# Proteome of Pseudomonas putida KT2440 with CRISPRi knockdown of PP_0368, PP_0812 and PP_0814, versus a control strain

This isoprenol-producing Pseudomonas putida KT2440 strain carries a CRISPR interference guide array that represses three genes: PP_0368, which encodes an acyl-CoA dehydrogenase, and PP_0812 and PP_0814, which encode subunits A and C of the cytochrome bo3 ubiquinol oxidase. It is compared with a control strain built in the same automated workflow. Repressing the first gene of an operon usually silences the genes downstream of it as well.

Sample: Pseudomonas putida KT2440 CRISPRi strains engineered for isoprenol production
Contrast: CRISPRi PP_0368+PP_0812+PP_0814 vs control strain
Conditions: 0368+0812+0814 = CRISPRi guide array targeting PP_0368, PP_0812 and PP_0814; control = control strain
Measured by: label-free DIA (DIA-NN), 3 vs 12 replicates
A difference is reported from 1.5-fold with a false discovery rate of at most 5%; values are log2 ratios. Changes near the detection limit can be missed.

Of 1917 proteins tested, 126 were higher and 116 lower in “0368+0812+0814” than in “control”.

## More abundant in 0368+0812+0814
symbol	description	log2 ratio	replicates agreeing
pntAA	proton-translocating NAD(P)(+) transhydrogenase	+5.3	3/3
pntB	NAD(P) transhydrogenase subunit beta	+4.0	3/3
pvdM	Dipeptidase	+3.8	3/3
fumC-I	Fumarate hydratase class II	+3.3	3/3
cspD	Cold shock-like protein CspD	+3.0	3/3
yfcH	Conserved protein with NAD(P)-binding Rossmann-fold domain	+2.8	3/3
PP_0619	Branched-chain amino acid ABC transporter, periplasmic amino acid-binding protein	+2.7	3/3
fpvA	Outer membrane ferripyoverdine receptor FpvA, TonB-dependent	+2.5	3/3
PP_4748	Amino acid ABC transporter, periplasmic amino acid-binding protein	+2.4	3/3
PP_2006	TULIP family P47-like protein	+2.4	3/3
PP_3924	SCP2 domain-containing protein	+2.3	3/3
ruvA	Holliday junction branch migration complex subunit RuvA	+2.3	3/3
PP_2345	PepSY domain-containing protein	+2.3	3/3
PP_5467	DUF945 family protein	+2.1	3/3
PP_1661	Dehydrogenase subunit	+2.1	3/3
PP_2380	Transporter	+2.1	3/3
PP_4616	YebG family protein	+2.0	3/3
PP_4362	HPt domain-containing protein	+2.0	3/3
hyi	Hydroxypyruvate isomerase	+2.0	3/3
pucL	2-oxo-4-hydroxy-4-carboxy-5-ureidoimidazoline decarboxylase	+2.0	3/3
ccoP-II	Cbb3-type cytochrome c oxidase subunit	+2.0	3/3
ccoO-I	Cytochrome c oxidase subunit, cbb3-type	+2.0	3/3
exbB	Biopolymer transport protein ExbB	+1.9	3/3
PP_4785	Sel1 repeat family protein	+1.9	3/3
PP_2144	Transcriptional regulator, TetR family	+1.9	3/3
PP_3923	Phosphoglycerate mutase	+1.9	2/2
pvdY	Hydroxyproline acetylase	+1.8	3/3
PP_2332	Putative ATP-dependent zinc protease domain-containing protein	+1.8	3/3
PP_4652	Membrane protein	+1.8	3/3
cti	Esterified fatty acid cis/trans isomerase	+1.7	3/3
PP_4555	YCII-related domain-containing protein	+1.6	3/3
phnW	2-aminoethylphosphonate--pyruvate transaminase	+1.6	3/3
PP_4470	Transcriptional regulator (Arc domain-containing)	+1.6	3/3
PP_4554	Activator of Hsp90 ATPase homologue 1-like C-terminal domain-containing protein	+1.6	3/3
PP_1510	Carboxyvinyl-carboxyphosphonate phosphorylmutase	+1.5	3/3
PP_5651	Uncharacterized protein	+1.5	3/3
fadH	2,4-dienoyl-CoA reductase	+1.5	2/2
PP_1190	DUF1456 family protein	+1.5	3/3
PP_1959	Uncharacterized protein	+1.4	3/3
PP_5023	Amino acid ABC transporter, permease protein	+1.4	3/3
PP_1236	Glycine cleavage system transcriptional repressor	+1.4	3/3
ispF	2-C-methyl-D-erythritol 2,4-cyclodiphosphate synthase	+1.4	3/3
PP_3705	GAF domain-containing protein	+1.4	3/3
PP_2294	Uncharacterized protein	+1.3	3/3
PP_4867	Branched-chain amino acid ABC transporter, periplasmic amino acid-binding protein (BraC-like)	+1.3	3/3
PP_0544	Arginine/agmatine antiporter	+1.3	3/3
PP_1686	Glutathione peroxidase	+1.3	3/3
phnX	Phosphonoacetaldehyde hydrolase	+1.3	3/3
PP_5392	Beta-propeller fold lactonase family protein	+1.3	3/3
PP_0887	histidine kinase	+1.3	3/3
PP_3775	Sarcosine oxidase	+1.3	3/3
PP_0913	Imelysin-like domain-containing protein	+1.3	3/3
PP_4260	FixH family protein	+1.2	3/3
PP_0020	Uncharacterized protein	+1.2	3/3
gcvP2	Glycine dehydrogenase (decarboxylating) 2	+1.2	3/3
fadD-I	Long-chain-fatty-acid--CoA ligase	+1.2	3/3
PP_4817	MaoC domain protein	+1.2	3/3
cioA	Ubiquinol oxidase subunit I, cyanide insensitive	+1.2	3/3
cc	Cytochrome c4	+1.2	3/3
yhdX	Amino acid ABC transporter-permease subunit	+1.2	3/3
PP_0765	Adhesin	+1.1	3/3
PP_4594	Cystathionine gamma-synthase	+1.1	3/3
rsmA	Ribosomal RNA small subunit methyltransferase A	+1.1	3/3
PP_5737	Uncharacterized protein	+1.1	3/3
nudJ	Phosphatase NudJ	+1.1	3/3
PP_0165	GGDEF domain protein	+1.1	3/3
fadB	Fatty acid oxidation complex subunit alpha	+1.1	3/3
PP_2792	DUF6285 domain-containing protein	+1.1	3/3
hupA	DNA-binding protein HU-alpha	+1.1	3/3
ndh	NADH dehydrogenase	+1.1	3/3
PP_1519	Lipoprotein	+1.1	3/3
PP_2793	Acyl-CoA dehydrogenase family protein	+1.1	3/3
PP_5378	Metal-binding protein	+1.1	3/3
rsmG	Ribosomal RNA small subunit methyltransferase G	+1.0	3/3
gltJ	Glutamate / aspartate ABC transporter-permease subunit	+1.0	3/3
PP_1816	Alcohol dehydrogenase, zinc-containing	+1.0	3/3
csrA	Translational regulator CsrA	+1.0	3/3
ppc	Phosphoenolpyruvate carboxylase	+1.0	3/3
PP_5329	Phosphate-binding protein	+1.0	3/3
PP_1235	thioredoxin-dependent peroxiredoxin	+1.0	3/3
rbsB	Ribose ABC transporter, periplasmic ribose-binding subunit	+1.0	3/3
moeA	Molybdopterin molybdenumtransferase	+1.0	3/3
PP_2791	Aminoglycoside phosphotransferase	+0.9	3/3
fadA	3-ketoacyl-CoA thiolase	+0.9	3/3
psd	Phosphatidylserine decarboxylase proenzyme	+0.9	3/3
PP_0412	Polyamine ABC transporter, periplasmic polyamine-binding protein	+0.9	3/3
hisF	Imidazole glycerol phosphate synthase subunit HisF	+0.9	3/3
PP_0998	DUF5064 domain-containing protein	+0.9	3/3
betA	Oxygen-dependent choline dehydrogenase	+0.9	3/3
gntT	D-gluconate transporter	+0.9	3/3
PP_2442	UPF0502 protein PP_2442	+0.9	3/3
PP_1087	Outer membrane protein, OmpA family	+0.8	3/3
gtsA	Mannose/glucose ABC transporter, glucose-binding periplasmic protein	+0.8	3/3
yihS	Aldose-ketose isomerase	+0.8	3/3
PP_3527	Transcriptional regulator, TetR family	+0.8	3/3
regA	Photosynthetic apparatus regulatory protein RegA	+0.8	3/3
PP_4633	SMc04008-like domain-containing protein	+0.7	3/3
PP_4203	Electron transfer flavoprotein-ubiquinone oxidoreductase	+0.7	3/3
PP_1666	DUF2066 domain-containing protein	+0.7	3/3
map	Methionine aminopeptidase	+0.7	3/3
ansB	Glutaminase-asparaginase	+0.7	3/3
gltI	Glutamate / aspartate ABC transporter-periplasmic binding protein	+0.7	3/3
hemL	Glutamate-1-semialdehyde 2,1-aminomutase	+0.7	3/3
hisB	Imidazoleglycerol-phosphate dehydratase	+0.7	3/3
artJ	L-arginine ABC transporter-periplasmic binding subunit	+0.7	3/3
grpE	Protein GrpE	+0.7	3/3
fdoG	Formate dehydrogenase-O major subunit	+0.7	3/3
ppkB	ADP/GDP-polyphosphate phosphotransferase	+0.7	3/3
PP_0416	Phosphoglycolate phosphatase	+0.7	3/3
oprB-I	Carbohydrate-selective porin	+0.7	3/3
pdxJ	Pyridoxine 5'-phosphate synthase	+0.7	3/3
metQ	Methionine ABC transporter, periplasmic binding protein	+0.7	3/3
mcpG	Methyl-accepting chemotaxis protein McpG	+0.7	3/3
yhdW	Amino-acid ABC transporter-binding protein YhdW	+0.7	3/3
PP_5039	DUF924 domain-containing protein	+0.7	3/3
PP_5147	Hydrolase, haloacid dehalogenase-like family	+0.6	3/3
dsbA	Thiol:disulfide interchange protein	+0.6	3/3
PP_0591	Adenine deaminase	+0.6	3/3
urtA	Urea ABC transporter, periplasmic protein	+0.6	3/3
PP_4178	Dienelactone hydrolase family protein	+0.6	3/3
cbcX	Choline / betaine / carnitine ABC transporter-substrate binding protein	+0.6	3/3
spuD	Spermidine/putrescine ABC transporter-periplasmic subunit	+0.6	3/3
PP_4448	Helicase HerA central domain-containing protein	+0.6	3/3

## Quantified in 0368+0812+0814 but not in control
gene name	description	replicates detected
PP_2379	Cytochrome oxidase biogenesis protein	3/3
dppA-I	Dipeptide ABC transporter-periplasmic binding protein	3/3
PP_0086	Dodecin flavoprotein	3/3

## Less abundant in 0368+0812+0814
symbol	description	log2 ratio	replicates agreeing
cyoB	Cytochrome bo(3) ubiquinol oxidase subunit 1	-5.5	2/2
pedE	Quinoprotein alcohol dehydrogenase PedE	-4.8	3/3
PP_0368	Acyl-CoA dehydrogenase	-4.7	3/3
aldB-II	Aldehyde dehydrogenase	-4.7	3/3
emrA	Multidrug efflux transport system-membrane fusion protein	-4.3	3/3
PP_2663	GfdT protein	-4.3	2/2
hexR	HTH-type transcriptional regulator HexR	-4.3	3/3
PP_5700	Ribosomal subunit interface protein	-4.2	3/3
ccoN-II	cytochrome-c oxidase	-2.7	3/3
lpdV	Dihydrolipoyl dehydrogenase	-2.6	2/2
PP_2666	Rhodanese domain-containing protein	-2.5	2/2
PP_4856	Bacterioferritin	-2.4	3/3
PP_2052	Bifunctional enzyme: sugar-phosphatase/mannitol-1-phosphate 5-dehydrogenase	-2.3	3/3
gcl	Glyoxylate carboligase	-2.3	3/3
PP_0375	Prolyl oligopeptidase family protein	-2.2	3/3
PP_4405	diguanylate cyclase	-2.1	3/3
sucC	Succinate--CoA ligase [ADP-forming] subunit beta	-2.0	3/3
capB	Cold shock protein CapB	-2.0	3/3
pqqC	Pyrroloquinoline-quinone synthase	-2.0	3/3
tpm	Thiopurine S-methyltransferase	-1.9	3/3
yqeF	Acetyl-CoA acetyltransferase	-1.9	2/2
lipA	Lipoyl synthase	-1.8	3/3
PP_3629	PhnB-like domain-containing protein	-1.8	3/3
sucD	Succinate--CoA ligase	-1.8	3/3
gcvP1	Glycine dehydrogenase (decarboxylating) 1	-1.7	3/3
aceA	Isocitrate lyase	-1.6	3/3
rluB	Pseudouridine synthase	-1.6	3/3
pqqB	Coenzyme PQQ synthesis protein B	-1.6	3/3
PP_1389	Oxaloacetate decarboxylase	-1.6	3/3
PP_1526	Beta-(1-3)-glucosyl transferase	-1.6	3/3
rpmA	Large ribosomal subunit protein bL27	-1.5	3/3
PP_2233	Hydrolase, isochorismatase family	-1.5	3/3
PP_2182	ProQ/FinO domain-containing protein	-1.5	3/3
PP_1487	Tellurite resistance TerB family protein	-1.5	3/3
PP_2130	Soluble lytic transglycosylase	-1.4	3/3
trhO	tRNA uridine(34) hydroxylase	-1.4	2/2
dadX	Alanine racemase, catabolic	-1.4	3/3
kguE	Epimerase	-1.3	3/3
atnUDX	NUDIX hydrolase	-1.3	3/3
PP_4911	ABC-type transport auxiliary lipoprotein component domain-containing protein	-1.3	3/3
PP_0596	Omega-amino acid--pyruvate aminotransferase	-1.2	3/3
deaD	ATP-dependent RNA helicase DeaD	-1.2	3/3
ptxS	HTH-type transcriptional regulator PtxS	-1.1	3/3
dadA2	D-amino acid dehydrogenase 2	-1.1	3/3
PP_2220	C4-type zinc finger protein, DksA/TraR family	-1.1	3/3
fadBA	3-hydroxyacyl-CoA dehydrogenase type-2	-1.1	3/3
mmsA-I	methylmalonate-semialdehyde dehydrogenase (CoA acylating)	-1.1	3/3
PP_0144	Metalloprotease, insulinase family	-1.0	3/3
lpxA	Acyl-[acyl-carrier-protein]--UDP-N-acetylglucosamine O-acyltransferase	-1.0	3/3
thiC	Phosphomethylpyrimidine synthase	-1.0	3/3
hpd	4-hydroxyphenylpyruvate dioxygenase	-1.0	3/3
moeB	Molybdopterin-synthase adenylyltransferase	-1.0	3/3
nth	Endonuclease III	-1.0	3/3
fruK	Phosphofructokinase	-1.0	3/3
bkdAB	Branched-chain alpha-keto acid dehydrogenase complex, beta subunit	-0.9	3/3
PP_0725	Conserved hypothetical TPR repeat protein	-0.9	3/3
ribA	GTP cyclohydrolase-2	-0.9	3/3
dksA	RNA polymerase-binding transcription factor DksA	-0.9	3/3
nrdB	Ribonucleoside-diphosphate reductase subunit beta	-0.9	3/3
ybiT	ATP-binding component of a transport system	-0.9	3/3
rpsJ	Small ribosomal subunit protein uS10	-0.9	3/3
PP_0615	Branched-chain amino acid ABC transporter, ATP-binding protein	-0.9	2/2
spuB	Glutamylpolyamine synthetase	-0.9	3/3
fliI	Flagellum-specific ATP synthase	-0.9	3/3
sdhB	Succinate dehydrogenase iron-sulfur subunit	-0.9	3/3
PP_3406	Acetyltransferase, GNAT family	-0.8	3/3
ydiJ	D-2-hydroxyglutarate dehydrogenase	-0.8	3/3
ureC	Urease subunit alpha	-0.8	3/3
kguK	2-ketogluconokinase	-0.8	3/3
PP_2257	Aerotaxis receptor	-0.8	3/3
fliM	Flagellar motor switch protein FliM	-0.8	3/3
ppiC-II	Peptidyl-prolyl cis-trans isomerase C (Rotamase C)	-0.8	3/3
algC	Phosphomannomutase/phosphoglucomutase	-0.8	3/3
rhlE	ATP-dependent RNA helicase RhlE	-0.8	3/3
ygaU	Regulator of murein cross-linking	-0.8	3/3
iscU	Iron-sulfur cluster assembly scaffold protein IscU	-0.8	3/3
sucA	oxoglutarate dehydrogenase (succinyl-transferring)	-0.8	3/3
acnA-I	Aconitate hydratase	-0.8	3/3
pabA	Aminodeoxychorismate synthase / para-aminobenzoate synthase multi-enzyme complex	-0.8	3/3
glpK	Glycerol kinase	-0.8	3/3
PP_0017	Transcriptional regulator	-0.8	3/3
astA-II	Arginine N-succinyltransferase, subunit alpha	-0.8	3/3
ltaE	L-threonine aldolase	-0.8	3/3
pycA	Pyruvate carboxylase subunit A	-0.8	3/3
sucB	Dihydrolipoyllysine-residue succinyltransferase component of 2-oxoglutarate dehydrogenase complex	-0.7	3/3
rlmG	Ribosomal RNA large subunit methyltransferase G	-0.7	3/3
ilvI	Acetolactate synthase	-0.7	3/3
PP_1398	Flavin reductase like domain-containing protein	-0.7	3/3
oprH	Outer membrane protein H1	-0.7	3/3
rplD	Large ribosomal subunit protein uL4	-0.7	3/3
ghrB	2-ketoaldonate reductase / hydroxypyruvate/glyoxylate reductase	-0.7	3/3
nuoE	NADH-quinone oxidoreductase subunit E	-0.7	3/3
elbB	Glyoxalase	-0.7	3/3
rpsT	Small ribosomal subunit protein bS20	-0.7	3/3
clpA	ATP-dependent serine protease	-0.7	3/3
clpV	Protein ClpV1	-0.7	3/3
rpsG	Small ribosomal subunit protein uS7	-0.7	3/3
rplI	Large ribosomal subunit protein bL9	-0.7	3/3
rpsQ	Small ribosomal subunit protein uS17	-0.7	3/3
PP_1502	OmpA family protein	-0.7	3/3
ptxD	Phosphonate dehydrogenase	-0.7	3/3
PP_0886	DUF541 domain-containing protein	-0.7	3/3
rplE	Large ribosomal subunit protein uL5	-0.6	3/3
rpsH	Small ribosomal subunit protein uS8	-0.6	3/3
rpsE	Small ribosomal subunit protein uS5	-0.6	3/3
sdhA	Succinate dehydrogenase flavoprotein subunit	-0.6	3/3
ttgA	Probable efflux pump periplasmic linker TtgA	-0.6	3/3
rpsD	Small ribosomal subunit protein uS4	-0.6	3/3
nadA	Quinolinate synthase	-0.6	3/3

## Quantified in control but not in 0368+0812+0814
gene	protein name	replicates detected
cyoA	Ubiquinol oxidase subunit 2	12/12
PP_1399	Heme utilization protein	12/12
pqqE	PqqA peptide cyclase	12/12
PP_2662	Porin domain-containing protein	11/12
PP_2668	ABC efflux transporter, ATP-binding protein	12/12
agmR	Glycerol metabolism activator	11/12
PP_2678	Hydrolase	10/12

Loss of the bo3 oxidase is clear: cyoB fell about 46-fold and cyoA was detected only in the control. Two cbb3-type cytochrome c oxidase subunits (ccoP-II, ccoO-I) rose almost 4-fold, though the catalytic subunit ccoN-II fell about 6-fold, and the NAD(P) transhydrogenase subunit pntAA rose about 40-fold. PP_0368 itself fell about 26-fold, alongside drops in the PQQ-dependent alcohol dehydrogenase PedE and in several TCA-cycle and glyoxylate-shunt enzymes.